**5577411 (Aldo-keto reductase) in Aedes aegypti [A0A1S4F3W3]**

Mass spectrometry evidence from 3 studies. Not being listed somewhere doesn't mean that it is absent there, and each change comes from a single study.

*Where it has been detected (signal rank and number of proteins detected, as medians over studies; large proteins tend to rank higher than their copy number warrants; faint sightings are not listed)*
- Aag-2 cells  rank 620 of 1400 (1 study)
- larva  rank 490 of 860 (1 study)
- testis (Aedes aegypti with Wolbachia pipientis)  rank 880 of 2400 (1 study)
- Aag-2 cells (Aedes aegypti with Chikungunya virus)  rank 680 of 1300 (1 study)

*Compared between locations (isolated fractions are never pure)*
- early embryo vs testis — Aedes aegypti — quantified only in testis (n=3)